== Bacillus subtilis tasA – Major biofilm matrix component [P54507] ==

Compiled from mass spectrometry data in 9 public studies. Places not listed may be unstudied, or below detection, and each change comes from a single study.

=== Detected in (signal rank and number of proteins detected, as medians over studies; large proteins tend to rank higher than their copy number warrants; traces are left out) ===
* pellicle biofilm | no. 320 of 2500 (1 study)
* cultured cells | no. 570 of 1600 (7 studies, 80 to 1200)

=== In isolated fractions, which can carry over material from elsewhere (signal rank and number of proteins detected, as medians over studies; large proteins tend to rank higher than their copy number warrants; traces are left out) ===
* cultured cells, culture medium | no. 14 of 120 (1 study)

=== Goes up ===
* transition phase vs late exponential phase, wild type [Bacillus subtilis 168 cells grown in LB]: 3.3-fold (n=4)
* transition phase vs late exponential phase, (p)ppGpp0 mutant [Bacillus subtilis 168 cells grown in LB]: 1.7-fold (n=4)
* 20 h vs 8 h of biofilm growth [pellicle biofilm of Bacillus subtilis NCIB 3610]: 4.3-fold (n=3)
* 32 h vs 8 h of biofilm growth [pellicle biofilm of Bacillus subtilis NCIB 3610]: 4.2-fold (n=3)

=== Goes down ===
* ymcA deletion vs wild type, before heat shock [Bacillus subtilis cultures grown in LB medium at 37 °C]: 2.5-fold (n=3)
* ymcA deletion vs wild type, late exponential phase [Bacillus subtilis 168 cells grown in LB]: quantified only in WT late exp. (n=4)